== PABPC4 Polyadenylate-binding protein, Chlorocebus sabaeus ==

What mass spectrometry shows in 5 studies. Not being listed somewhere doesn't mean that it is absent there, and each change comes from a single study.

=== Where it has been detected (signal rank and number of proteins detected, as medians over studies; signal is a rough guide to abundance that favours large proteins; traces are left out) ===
Vero E6 cells: #220 of 5100 (2 studies)
COS-7 cells: #390 of 7900 (1 study)
Vero E6 cells (Chlorocebus sabaeus with Severe acute respiratory syndrome coronavirus 2): #490 of 4300 (4 studies, 150 to 920)